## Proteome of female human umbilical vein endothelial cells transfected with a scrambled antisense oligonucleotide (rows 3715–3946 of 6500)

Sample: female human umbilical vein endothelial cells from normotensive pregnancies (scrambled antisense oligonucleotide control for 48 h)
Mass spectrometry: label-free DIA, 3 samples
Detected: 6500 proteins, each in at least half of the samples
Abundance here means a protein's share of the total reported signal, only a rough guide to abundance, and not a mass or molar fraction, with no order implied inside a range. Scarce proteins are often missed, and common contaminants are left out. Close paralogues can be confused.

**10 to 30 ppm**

| symbol | accession | protein name |
| --- | --- | --- |
| ABCC4 | O15439 | ATP-binding cassette sub-family C member 4 |
| ABR | Q12979 | Active breakpoint cluster region-related protein |
| ACADSB | P45954 | Short/branched chain specific acyl-CoA dehydrogenase, mitochondrial |
| ACTA2 | P62736 | Actin, aortic smooth muscle |
| AKAP8 | O43823 | A-kinase anchor protein 8 |
| AKAP8L | Q9ULX6 | A-kinase anchor protein 8-like |
| AMDHD2 | Q9Y303 | N-acetylglucosamine-6-phosphate deacetylase |
| APOOL | Q6UXV4 | MICOS complex subunit MIC27 |
| ARHGEF15 | O94989 | Rho guanine nucleotide exchange factor 15 |
| ARSA | P15289 | Arylsulfatase A |
| ASAP1 | Q9ULH1 | Arf-GAP with SH3 domain, ANK repeat and PH domain-containing protein 1 |
| ASAP2 | O43150 | Arf-GAP with SH3 domain, ANK repeat and PH domain-containing protein 2 |
| ATAD1 | Q8NBU5 | Outer mitochondrial transmembrane helix translocase |
| ATAD3B | Q5T9A4 | ATPase family AAA domain-containing protein 3B |
| ATP2C1 | P98194 | Calcium-transporting ATPase type 2C member 1 |
| B3GALT6 | Q96L58 | Beta-1,3-galactosyltransferase 6 |
| BLOC1S1 | P78537 | Biogenesis of lysosome-related organelles complex 1 subunit 1 |
| C1QTNF3 | Q9BXJ4 | Complement C1q tumor necrosis factor-related protein 3 |
| C8orf33 | Q9H7E9 | UPF0488 protein C8orf33 |
| CA13 | Q8N1Q1 | Carbonic anhydrase 13 |
| CAB39L | Q9H9S4 | Calcium-binding protein 39-like |
| CANT1 | Q8WVQ1 | Soluble calcium-activated nucleotidase 1 |
| CAP2 | P40123 | Adenylyl cyclase-associated protein 2 |
| CCDC22 | O60826 | Coiled-coil domain-containing protein 22 |
| CCDC86 | Q9H6F5 | Coiled-coil domain-containing protein 86 |
| CCNT1 | O60563 | Cyclin-T1 |
| CD320 | Q9NPF0 | CD320 antigen |
| CDC16 | Q13042 | Cell division cycle protein 16 homolog |
| CDK5 | Q00535 | Cyclin-dependent kinase 5 |
| CEPT1 | Q9Y6K0 | Choline/ethanolaminephosphotransferase 1 |
| CHAMP1 | Q96JM3 | Chromosome alignment-maintaining phosphoprotein 1 |
| CHD8 | Q9HCK8 | Chromodomain-helicase-DNA-binding protein 8 |
| CHMP1A | Q9HD42 | Charged multivesicular body protein 1a |
| CHTOP | Q9Y3Y2 | Chromatin target of PRMT1 protein |
| CIAO3 | Q9H6Q4 | Cytosolic iron-sulfur assembly component 3 |
| CIC | Q96RK0 | Protein capicua homolog |
| CLCN3 | P51790 | H(+)/Cl(-) exchange transporter 3 |
| CLDN11 | O75508 | Claudin-11 |
| CMSS1 | Q9BQ75 | Protein CMSS1 |
| CNNM3 | Q8NE01 | Metal transporter CNNM3 |
| COBLL1 | Q53SF7 | Cordon-bleu protein-like 1 |
| COG5 | Q9UP83 | Conserved oligomeric Golgi complex subunit 5 |
| COL6A1 | P12109 | Collagen alpha-1(VI) chain |
| COMMD8 | Q9NX08 | COMM domain-containing protein 8 |
| COMMD9 | Q9P000 | COMM domain-containing protein 9 |
| COX7A2L | O14548 | Cytochrome c oxidase subunit 7A2-like, mitochondrial |
| CSNK1G1 | Q9HCP0 | Casein kinase I isoform gamma-1 |
| CTU1 | Q7Z7A3 | Cytoplasmic tRNA 2-thiolation protein 1 |
| CUTC | Q9NTM9 | Copper homeostasis protein cutC homolog |
| CYB5A | P00167 | Cytochrome b5 |
| DBT | P11182 | Lipoamide acyltransferase component of branched-chain alpha-keto acid dehydrogenase complex, mitochondrial |
| DCAF7 | P61962 | DDB1- and CUL4-associated factor 7 |
| DCAF8 | Q5TAQ9 | DDB1- and CUL4-associated factor 8 |
| DDX28 | Q9NUL7 | Probable ATP-dependent RNA helicase DDX28 |
| DDX31 | Q9H8H2 | ATP-dependent DNA helicase DDX31 |
| DESI1 | Q6ICB0 | Desumoylating isopeptidase 1 |
| DHFR | P00374 | Dihydrofolate reductase |
| DHX58 | Q96C10 | ATP-dependent RNA helicase DHX58 |
| DPY19L1 | Q2PZI1 | Protein C-mannosyl-transferase DPY19L1 |
| ERCC3 | P19447 | General transcription and DNA repair factor IIH helicase/translocase subunit XPB |
| ERGIC3 | Q9Y282 | Endoplasmic reticulum-Golgi intermediate compartment protein 3 |
| ERLEC1 | Q96DZ1 | Endoplasmic reticulum lectin 1 |
| EXOSC5 | Q9NQT4 | Exosome complex component RRP46 |
| FAM107B | Q9H098 | Protein FAM107B |
| FASTKD5 | Q7L8L6 | FAST kinase domain-containing protein 5, mitochondrial |
| FBXO42 | Q6P3S6 | F-box only protein 42 |
| FCGRT | P55899 | IgG receptor FcRn large subunit p51 |
| FLI1 | Q01543 | Friend leukemia integration 1 transcription factor |
| FMNL2 | Q96PY5 | Formin-like protein 2 |
| FYCO1 | Q9BQS8 | FYVE and coiled-coil domain-containing protein 1 |
| GALNT6 | Q8NCL4 | Polypeptide N-acetylgalactosaminyltransferase 6 |
| GATAD2A | Q86YP4 | Transcriptional repressor p66-alpha |
| GCFC2 | P16383 | Intron Large complex component GCFC2 |
| GFPT2 | O94808 | Glutamine--fructose-6-phosphate aminotransferase [isomerizing] 2 |
| GMDS | O60547 | GDP-mannose 4,6 dehydratase |
| GOLGA7 | Q7Z5G4 | Golgin subfamily A member 7 |
| GOLM1 | Q8NBJ4 | Golgi membrane protein 1 |
| GPC1 | P35052 | Glypican-1 |
| GSTT1 | P30711 | Glutathione S-transferase theta-1 |
| GTF2A2 | P52657 | Transcription initiation factor IIA subunit 2 |
| GTF2B | Q00403 | Transcription initiation factor IIB |
| GTF3C2 | Q8WUA4 | General transcription factor 3C polypeptide 2 |
| HARS2 | P49590 | Histidine--tRNA ligase, mitochondrial |
| HCCS | P53701 | Holocytochrome c-type synthase |
| HERC1 | Q15751 | Probable E3 ubiquitin-protein ligase HERC1 |
| HS1BP3 | Q53T59 | HCLS1-binding protein 3 |
| HSDL1 | Q3SXM5 | Inactive hydroxysteroid dehydrogenase-like protein 1 |
| HTATSF1 | O43719 | 17S U2 SnRNP complex component HTATSF1 |
| IGF1R | P08069 | Insulin-like growth factor 1 receptor |
| IKBKB | O14920 | Inhibitor of nuclear factor kappa-B kinase subunit beta |
| IKBKG | Q9Y6K9 | NF-kappa-B essential modulator |
| IL1RL1 | Q01638 | Interleukin-1 receptor-like 1 |
| INTS14 | Q96SY0 | Integrator complex subunit 14 |
| IRF2BP2 | Q7Z5L9 | Interferon regulatory factor 2-binding protein 2 |
| ITPRIP | Q8IWB1 | Inositol 1,4,5-trisphosphate receptor-interacting protein |
| JMJD6 | Q6NYC1 | Bifunctional arginine demethylase and lysyl-hydroxylase JMJD6 |
| KDSR | Q06136 | 3-ketodihydrosphingosine reductase |
| KIF13B | Q9NQT8 | Kinesin-like protein KIF13B |
| LACTB2 | Q53H82 | Endoribonuclease LACTB2 |
| LIMS3/LIMS4 | P0CW19 | LIM and senescent cell antigen-like-containing domain protein 3 |
| LRRC57 | Q8N9N7 | Leucine-rich repeat-containing protein 57 |
| LUC7L3 | O95232 | Luc7-like protein 3 |
| LYRM4 | Q9HD34 | LYR motif-containing protein 4 |
| MAP2 | P11137 | Microtubule-associated protein 2 |
| MAPK9 | P45984 | Mitogen-activated protein kinase 9 |
| MB21D2 | Q8IYB1 | Nucleotidyltransferase MB21D2 |
| MCCC1 | Q96RQ3 | Methylcrotonoyl-CoA carboxylase subunit alpha, mitochondrial |
| METTL2B | Q6P1Q9 | tRNA N(3)-cytidine methyltransferase METTL2B |
| MIEN1 | Q9BRT3 | Migration and invasion enhancer 1 |
| MIOS | Q9NXC5 | GATOR2 complex protein MIOS |
| MMAB | Q96EY8 | Corrinoid adenosyltransferase MMAB |
| MME | P08473 | Neprilysin |
| MOB4 | Q9Y3A3 | MOB-like protein phocein |
| MOCS2 | O96007 | Molybdopterin synthase catalytic subunit |
| MPDZ | O75970 | Multiple PDZ domain protein |
| MPZL1 | O95297 | Myelin protein zero-like protein 1 |
| MRPL20 | Q9BYC9 | Large ribosomal subunit protein bL20m |
| MRPL57 | Q9BQC6 | Large ribosomal subunit protein mL63 |
| MRPS5 | P82675 | Small ribosomal subunit protein uS5m |
| MTA1 | Q13330 | Metastasis-associated protein MTA1 |
| MTMR10 | Q9NXD2 | Myotubularin-related protein 10 |
| MTRES1 | Q9P0P8 | Mitochondrial transcription rescue factor 1 |
| MYLK | Q15746 | Myosin light chain kinase, smooth muscle |
| NAA38 | Q9BRA0 | N-alpha-acetyltransferase 38, NatC auxiliary subunit |
| NAF1 | Q96HR8 | H/ACA ribonucleoprotein complex non-core subunit NAF1 |
| NAT1 | P18440 | Arylamine N-acetyltransferase 1 |
| NCDN | Q9UBB6 | Neurochondrin |
| NCK1 | P16333 | SH2/SH3 adapter protein NCK1 |
| NDUFAF3 | Q9BU61 | NADH dehydrogenase [ubiquinone] 1 alpha subcomplex assembly factor 3 |
| NDUFB11 | Q9NX14 | NADH dehydrogenase [ubiquinone] 1 beta subcomplex subunit 11, mitochondrial |
| NDUFS5 | O43920 | NADH dehydrogenase [ubiquinone] iron-sulfur protein 5 |
| NDUFS7 | O75251 | NADH dehydrogenase [ubiquinone] iron-sulfur protein 7, mitochondrial |
| NEDD4L | Q96PU5 | E3 ubiquitin-protein ligase NEDD4-like |
| NEXN | Q0ZGT2 | Nexilin |
| NFIB | O00712 | Nuclear factor 1 B-type |
| NFYC | Q13952 | Nuclear transcription factor Y subunit gamma |
| NID2 | Q14112 | Nidogen-2 |
| NKRF | O15226 | NF-kappa-B-repressing factor |
| NOTCH2 | Q04721 | Neurogenic locus notch homolog protein 2 |
| NUB1 | Q9Y5A7 | NEDD8 ultimate buster 1 |
| NUDT1 | P36639 | Oxidized purine nucleoside triphosphate hydrolase |
| NUDT14 | O95848 | Uridine diphosphate glucose pyrophosphatase NUDT14 |
| NUMB | P49757 | Protein numb homolog |
| OSBPL1A | Q9BXW6 | Oxysterol-binding protein-related protein 1 |
| PALD1 | Q9ULE6 | Paladin |
| PALM | O75781 | Paralemmin-1 |
| PARN | O95453 | Poly(A)-specific ribonuclease PARN |
| PCM1 | Q15154 | Pericentriolar material 1 protein |
| PEX19 | P40855 | Peroxisomal biogenesis factor 19 |
| PIH1D1 | Q9NWS0 | PIH1 domain-containing protein 1 |
| PIP5K1C | O60331 | Phosphatidylinositol 4-phosphate 5-kinase type-1 gamma |
| PLAUR | Q03405 | Urokinase plasminogen activator surface receptor |
| POLR3B | Q9NW08 | DNA-directed RNA polymerase III subunit RPC2 |
| POLR3C | Q9BUI4 | DNA-directed RNA polymerase III subunit RPC3 |
| PPIC | P45877 | Peptidyl-prolyl cis-trans isomerase C |
| PPP1R21 | Q6ZMI0 | Protein phosphatase 1 regulatory subunit 21 |
| PPP1R8 | Q12972 | Nuclear inhibitor of protein phosphatase 1 |
| PPP2R1B | P30154 | Serine/threonine-protein phosphatase 2A 65 kDa regulatory subunit A beta isoform |
| PREX1 | Q8TCU6 | Phosphatidylinositol 3,4,5-trisphosphate-dependent Rac exchanger 1 protein |
| PRMT7 | Q9NVM4 | Protein arginine N-methyltransferase 7 |
| PTPRA | P18433 | Receptor-type tyrosine-protein phosphatase alpha |
| PTPRK | Q15262 | Receptor-type tyrosine-protein phosphatase kappa |
| PURB | Q96QR8 | Transcriptional regulator protein Pur-beta |
| QTRT2 | Q9H974 | Queuine tRNA-ribosyltransferase accessory subunit 2 |
| RABGAP1 | Q9Y3P9 | Rab GTPase-activating protein 1 |
| RAD21 | O60216 | Double-strand-break repair protein rad21 homolog |
| RAF1 | P04049 | RAF proto-oncogene serine/threonine-protein kinase |
| RBM26 | Q5T8P6 | RNA-binding protein 26 |
| RBM34 | P42696 | RNA-binding protein 34 |
| RBX1 | P62877 | E3 ubiquitin-protein ligase RBX1 |
| RFT1 | Q96AA3 | Man(5)GlcNAc(2)-PP-dolichol translocation protein RFT1 |
| RIOX1 | Q9H6W3 | Ribosomal oxygenase 1 |
| RNASEH2B | Q5TBB1 | Ribonuclease H2 subunit B |
| RNF214 | Q8ND24 | RING finger protein 214 |
| RNF31 | Q96EP0 | E3 ubiquitin-protein ligase RNF31 |
| RTL8C | A6ZKI3 | Retrotransposon Gag-like protein 8C |
| SCFD2 | Q8WU76 | Sec1 family domain-containing protein 2 |
| SELENOM | Q8WWX9 | Selenoprotein M |
| SH3GLB2 | Q9NR46 | Endophilin-B2 |
| SHOC2 | Q9UQ13 | Leucine-rich repeat protein SHOC-2 |
| SIRT2 | Q8IXJ6 | NAD-dependent protein deacetylase sirtuin-2 |
| SLC12A4 | Q9UP95 | Solute carrier family 12 member 4 |
| SLC12A7 | Q9Y666 | Solute carrier family 12 member 7 |
| SLC25A13 | Q9UJS0 | Electrogenic aspartate/glutamate antiporter SLC25A13, mitochondrial |
| SMAD5 | Q99717 | Mothers against decapentaplegic homolog 5 |
| SMARCC1 | Q92922 | SWI/SNF complex subunit SMARCC1 |
| SMYD2 | Q9NRG4 | N-lysine methyltransferase SMYD2 |
| SNCG | O76070 | Gamma-synuclein |
| SNX8 | Q9Y5X2 | Sorting nexin-8 |
| SOAT1 | P35610 | Sterol O-acyltransferase 1 |
| SPAG5 | Q96R06 | Sperm-associated antigen 5 |
| SPAST | Q9UBP0 | Spastin |
| SPC24 | Q8NBT2 | Kinetochore protein Spc24 |
| SPDL1 | Q96EA4 | Protein Spindly |
| SRGAP2 | O75044 | SLIT-ROBO Rho GTPase-activating protein 2 |
| STK25 | O00506 | Serine/threonine-protein kinase 25 |
| STRN4 | Q9NRL3 | Striatin-4 |
| SULT1A1 | P50225 | Sulfotransferase 1A1 |
| SUPT4H1 | P63272 | Transcription elongation factor SPT4 |
| SURF6 | O75683 | Surfeit locus protein 6 |
| SYTL4 | Q96C24 | Synaptotagmin-like protein 4 |
| TANGO6 | Q9C0B7 | Transport and Golgi organization protein 6 homolog |
| TCAF2 | A6NFQ2 | TRPM8 channel-associated factor 2 |
| TFCP2 | Q12800 | Alpha-globin transcription factor CP2 |
| TGFB1 | P01137 | Transforming growth factor beta-1 proprotein |
| THADA | Q6YHU6 | tRNA (32-2'-O)-methyltransferase regulator THADA |
| TIMM10 | P62072 | Mitochondrial import inner membrane translocase subunit Tim10 |
| TM7SF3 | Q9NS93 | Transmembrane 7 superfamily member 3 |
| TMEM192 | Q8IY95 | Transmembrane protein 192 |
| TMEM205 | Q6UW68 | Transmembrane protein 205 |
| TMEM30A | Q9NV96 | Cell cycle control protein 50A |
| TPRG1L | Q5T0D9 | Tumor protein p63-regulated gene 1-like protein |
| TPRKB | Q9Y3C4 | EKC/KEOPS complex subunit TPRKB |
| TRAFD1 | O14545 | TRAF-type zinc finger domain-containing protein 1 |
| TRIM5 | Q9C035 | Tripartite motif-containing protein 5 |
| TRMT61A | Q96FX7 | tRNA (adenine(58)-N(1))-methyltransferase catalytic subunit TRMT61A |
| TSTD1 | Q8NFU3 | Thiosulfate:glutathione sulfurtransferase |
| TTC13 | Q8NBP0 | Tetratricopeptide repeat protein 13 |
| TUBGCP4 | Q9UGJ1 | Gamma-tubulin complex component 4 |
| TXLNA | P40222 | Alpha-taxilin |
| TXNL4A | P83876 | Thioredoxin-like protein 4A |
| UACA | Q9BZF9 | Uveal autoantigen with coiled-coil domains and ankyrin repeats |
| UBE2E1 | P51965 | Ubiquitin-conjugating enzyme E2 E1 |
| UBR1 | Q8IWV7 | E3 ubiquitin-protein ligase UBR1 |
| USP11 | P51784 | Ubiquitin carboxyl-terminal hydrolase 11 |
| USP16 | Q9Y5T5 | Ubiquitin carboxyl-terminal hydrolase 16 |
| UTP25 | Q68CQ4 | U3 small nucleolar RNA-associated protein 25 homolog |
| UVRAG | Q9P2Y5 | UV radiation resistance-associated gene protein |
| VAMP7 | P51809 | Vesicle-associated membrane protein 7 |
| VANGL1 | Q8TAA9 | Vang-like protein 1 |
| VHL | P40337 | von Hippel-Lindau disease tumor suppressor |
| YAP1 | P46937 | Transcriptional coactivator YAP1 |